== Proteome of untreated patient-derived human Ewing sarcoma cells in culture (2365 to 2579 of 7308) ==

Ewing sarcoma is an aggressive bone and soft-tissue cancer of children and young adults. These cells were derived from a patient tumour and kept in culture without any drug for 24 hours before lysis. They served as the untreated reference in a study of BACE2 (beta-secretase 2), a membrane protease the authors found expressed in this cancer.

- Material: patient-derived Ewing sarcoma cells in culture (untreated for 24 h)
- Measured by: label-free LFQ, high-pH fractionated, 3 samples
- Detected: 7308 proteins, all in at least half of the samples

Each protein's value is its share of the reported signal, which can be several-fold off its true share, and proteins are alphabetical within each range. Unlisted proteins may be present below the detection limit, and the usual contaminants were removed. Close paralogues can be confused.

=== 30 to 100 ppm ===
- ABCC1, Multidrug resistance-associated protein 1
- ABHD10, Palmitoyl-protein thioesterase ABHD10, mitochondrial
- ACP2, Lysosomal acid phosphatase
- ACSL1, Long-chain-fatty-acid--CoA ligase 1
- AHCTF1, Protein ELYS
- AKAP13, A-kinase anchor protein 13
- ALDH2, Aldehyde dehydrogenase, mitochondrial
- AP2S1, AP-2 complex subunit sigma
- AP3M1, AP-3 complex subunit mu-1
- APLP1, Amyloid beta precursor like protein 1
- APPL2, DCC-interacting protein 13-beta
- ARFIP2, Arfaptin-2
- ARHGAP4, Rho GTPase-activating protein 4
- ASAH1, Acid ceramidase
- ASAP2, Arf-GAP with SH3 domain, ANK repeat and PH domain-containing protein 2
- ATAD2, ATPase family AAA domain-containing protein 2
- BAG1, BAG family molecular chaperone regulator 1
- BICD2, Protein bicaudal D homolog 2
- BRD4, Bromodomain-containing protein 4
- C12orf57, Protein C10
- CALCB, Calcitonin gene-related peptide 2
- CCDC6, Coiled-coil domain-containing protein 6
- CCDC88A, Girdin
- CD55, Complement decay-accelerating factor
- CDON, Cell adhesion molecule-related/down-regulated by oncogenes
- CKB, Creatine kinase B-type
- CLCN3, H(+)/Cl(-) exchange transporter 3
- CLCN7, H(+)/Cl(-) exchange transporter 7
- CLPX, ATP-dependent clpX-like chaperone, mitochondrial
- CNNM3, Metal transporter CNNM3
- CNOT3, CCR4-NOT transcription complex subunit 3
- CNOT9, CCR4-NOT transcription complex subunit 9
- COMMD9, COMM domain-containing protein 9
- CORO7-PAM16, Coronin
- COX17, Cytochrome c oxidase copper chaperone
- CRACD, Capping protein-inhibiting regulator of actin dynamics
- CSK, Tyrosine-protein kinase CSK
- CSTF2, Cleavage stimulation factor subunit 2
- CTR9, RNA polymerase-associated protein CTR9 homolog
- CWC22, Pre-mRNA-splicing factor CWC22 homolog
- CYP51A1, Lanosterol 14-alpha demethylase
- CYP7B1, Cytochrome P450 7B1
- DCPS, m7GpppX diphosphatase
- DCTD, Deoxycytidylate deaminase
- DDI2, Protein DDI1 homolog 2
- DNAJC3, DnaJ homolog subfamily C member 3
- DNAJC9, DnaJ homolog subfamily C member 9
- DOCK7, Dedicator of cytokinesis protein 7
- DRG2, Developmentally-regulated GTP-binding protein 2
- DYNC2H1, Cytoplasmic dynein 2 heavy chain 1
- DYNLT1, Dynein light chain Tctex-type 1
- ECI1, Enoyl-CoA delta isomerase 1, mitochondrial
- ECI2, Enoyl-CoA delta isomerase 2
- EFL1, Elongation factor-like GTPase 1
- EHHADH, Peroxisomal bifunctional enzyme
- EIF1, Eukaryotic translation initiation factor 1
- ELOVL1, Very long chain fatty acid elongase 1
- EML1, Echinoderm microtubule-associated protein-like 1
- EPS8, Epidermal growth factor receptor kinase substrate 8
- ETHE1, Persulfide dioxygenase ETHE1, mitochondrial
- EWSR1, RNA-binding protein EWS
- EXOC1, Exocyst complex component 1
- FAM3C, Protein FAM3C
- FCHO2, F-BAR domain only protein 2
- FLAD1, FAD synthase
- FLRT2, Leucine-rich repeat transmembrane protein FLRT2
- FYN, Tyrosine-protein kinase Fyn
- GAMT, Guanidinoacetate N-methyltransferase
- GNL3, Guanine nucleotide-binding protein-like 3
- GOPC, Golgi-associated PDZ and coiled-coil motif-containing protein
- GRN, Progranulin
- GSTZ1, Maleylacetoacetate isomerase
- GTF3C1, General transcription factor 3C polypeptide 1
- GUK1, Guanylate kinase
- GUSB, Beta-glucuronidase
- HCCS, Holocytochrome c-type synthase
- HDGFL3, Hepatoma-derived growth factor-related protein 3
- HOMER1, Homer protein homolog 1
- IFI35, Interferon-induced 35 kDa protein
- IGF2BP2, Insulin-like growth factor 2 mRNA-binding protein 2
- ILKAP, Integrin-linked kinase-associated serine/threonine phosphatase 2C
- IMPA1, Inositol monophosphatase 1
- INF2, Inverted formin-2
- IRF2BP1, Interferon regulatory factor 2-binding protein 1
- IRGQ, Immunity-related GTPase family Q protein
- KIDINS220, Kinase D-interacting substrate of 220 kDa
- KIF1A, Kinesin-like protein KIF1A
- KPNA3, Importin subunit alpha-4
- LAMTOR3, Ragulator complex protein LAMTOR3
- LAPTM4B, Lysosomal-associated transmembrane protein 4B
- LEMD3, Inner nuclear membrane protein Man1
- MARK2, Serine/threonine-protein kinase MARK2
- MED14, Mediator of RNA polymerase II transcription subunit 14
- MFAP1, Microfibrillar-associated protein 1
- MGMT, Methylated-DNA--protein-cysteine methyltransferase
- MIB1, E3 ubiquitin-protein ligase MIB1
- MOB1A, MOB kinase activator 1A
- MPC2, Mitochondrial pyruvate carrier 2
- MPHOSPH10, U3 small nucleolar ribonucleoprotein protein MPP10
- MPRIP, Myosin phosphatase Rho-interacting protein
- MRC2, C-type mannose receptor 2
- MRPL17, Large ribosomal subunit protein bL17m
- MRPL24, Large ribosomal subunit protein uL24m
- MRPL47, Large ribosomal subunit protein uL29m
- MRPL50, Large ribosomal subunit protein mL50
- MRPS34, Small ribosomal subunit protein mS34
- MRPS7, Small ribosomal subunit protein uS7m
- MSTO1, Protein misato homolog 1
- MTMR6, Phosphatidylinositol-3,5-bisphosphate 3-phosphatase MTMR6
- NAA25, N-alpha-acetyltransferase 25, NatB auxiliary subunit
- NCAPH2, Condensin-2 complex subunit H2
- NCOR2, Nuclear receptor corepressor 2
- NDUFB11, NADH dehydrogenase [ubiquinone] 1 beta subcomplex subunit 11, mitochondrial
- NDUFS8, NADH dehydrogenase [ubiquinone] iron-sulfur protein 8, mitochondrial
- NEDD4, E3 ubiquitin-protein ligase NEDD4
- NEU1, Sialidase-1
- NFKB1, Nuclear factor NF-kappa-B p105 subunit
- NIPSNAP3A, Protein NipSnap homolog 3A
- NOL3, Nucleolar protein 3
- NOL6, Nucleolar protein 6
- NOTCH2, Neurogenic locus notch homolog protein 2
- NRBP1, Nuclear receptor-binding protein
- NUP37, Nucleoporin Nup37
- OSBPL9, Oxysterol-binding protein-related protein 9
- PCDH7, Protocadherin-7
- PDCD10, Programmed cell death protein 10
- PEX14, Peroxisomal membrane protein PEX14
- PIN4, Peptidyl-prolyl cis-trans isomerase NIMA-interacting 4
- PIP4K2B, Phosphatidylinositol 5-phosphate 4-kinase type-2 beta
- PLCB3, 1-phosphatidylinositol 4,5-bisphosphate phosphodiesterase beta-3
- POLD2, DNA polymerase delta subunit 2
- POLR2C, DNA-directed RNA polymerase II subunit RPB3
- POLR3B, DNA-directed RNA polymerase III subunit RPC2
- PPFIA3, Liprin-alpha-3
- PPM1A, Protein phosphatase 1A
- PPM1F, Protein phosphatase 1F
- PPP2R1B, Serine/threonine-protein phosphatase 2A 65 kDa regulatory subunit A beta isoform
- PPP4C, Serine/threonine-protein phosphatase 4 catalytic subunit
- PPP4R2, Serine/threonine-protein phosphatase 4 regulatory subunit 2
- PRC1, Protein regulator of cytokinesis 1
- PWP1, Periodic tryptophan protein 1 homolog
- PXN, Paxillin
- QKI, KH domain-containing RNA-binding protein QKI
- QRICH1, Transcriptional regulator QRICH1
- RAB28, Ras-related protein Rab-28
- RAB3D, Ras-related protein Rab-3D
- RAI14, Ankycorbin
- RALB, Ras-related protein Ral-B
- RBM22, Pre-mRNA-splicing factor RBM22
- RELCH, RAB11-binding protein RELCH
- RFC3, Replication factor C subunit 3
- RNGTT, mRNA-capping enzyme
- ROBO2, Roundabout homolog 2
- RPF2, Ribosome production factor 2 homolog
- RPL38, Large ribosomal subunit protein eL38
- RPS6KA3, Ribosomal protein S6 kinase alpha-3
- RRP15, RRP15-like protein
- RRS1, Ribosome biogenesis regulatory protein homolog
- S100A6, Protein S100-A6
- SART1, U4/U6.U5 tri-snRNP-associated protein 1
- SCARB1, Scavenger receptor class B member 1
- SEC24A, Protein transport protein Sec24A
- SEC63, Translocation protein SEC63 homolog
- SEMA3C, Semaphorin-3C
- SEMA4C, Semaphorin-4C
- SLC16A7, Monocarboxylate transporter 2
- SLC2A13, Proton myo-inositol cotransporter
- SMC6, Structural maintenance of chromosomes protein 6
- SMG8, Nonsense-mediated mRNA decay factor SMG8
- SNX17, Sorting nexin-17
- SPC24, Kinetochore protein Spc24
- SPIN1, Spindlin-1
- SPR, Sepiapterin reductase
- SRPRB, Signal recognition particle receptor subunit beta
- SRSF5, Serine/arginine-rich splicing factor 5
- SSR3, Translocon-associated protein subunit gamma
- STIM1, Stromal interaction molecule 1
- STXBP2, Syntaxin-binding protein 2
- SUN2, SUN domain-containing protein 2
- TARS2, Threonine--tRNA ligase, mitochondrial
- TBC1D17, TBC1 domain family member 17
- TBL2, Transducin beta-like protein 2
- THOC7, THO complex subunit 7
- TIMELESS, Protein timeless homolog
- TIMM13, Mitochondrial import inner membrane translocase subunit Tim13
- TIMM8B, Mitochondrial import inner membrane translocase subunit Tim8 B
- TM9SF3, Transmembrane 9 superfamily member 3
- TMA16, Translation machinery-associated protein 16
- TMEM33, Transmembrane protein 33
- TMEM47, Transmembrane protein 47
- TMEM70, Transmembrane protein 70, mitochondrial
- TNFAIP6, Tumor necrosis factor-inducible gene 6 protein
- TOR1AIP2, Torsin-1A-interacting protein 2
- TRAPPC8, Trafficking protein particle complex subunit 8
- TSPYL5, Testis-specific Y-encoded-like protein 5
- TUBA1C, Tubulin alpha-1C chain
- TUBGCP3, Gamma-tubulin complex component 3
- TXNDC17, Thioredoxin domain-containing protein 17
- UBR5, E3 ubiquitin-protein ligase UBR5
- UBR7, Putative E3 ubiquitin-protein ligase UBR7
- UNK, RING finger protein unkempt homolog
- USP11, Ubiquitin carboxyl-terminal hydrolase 11
- UTP14A, U3 small nucleolar RNA-associated protein 14 homolog A
- UTP18, U3 small nucleolar RNA-associated protein 18 homolog
- VCPIP1, Deubiquitinating protein VCPIP1
- VPS28, Vacuolar protein sorting-associated protein 28 homolog
- WBP2, WW domain-binding protein 2
- WDR75, WD repeat-containing protein 75
- WTAP, Pre-mRNA-splicing regulator WTAP
- WWP2, NEDD4-like E3 ubiquitin-protein ligase WWP2
- XPNPEP3, Xaa-Pro aminopeptidase 3
- XPO6, Exportin-6
- YTHDC2, 3'-5' RNA helicase YTHDC2
- ZC3H15, Zinc finger CCCH domain-containing protein 15
- ZDHHC20, Palmitoyltransferase ZDHHC20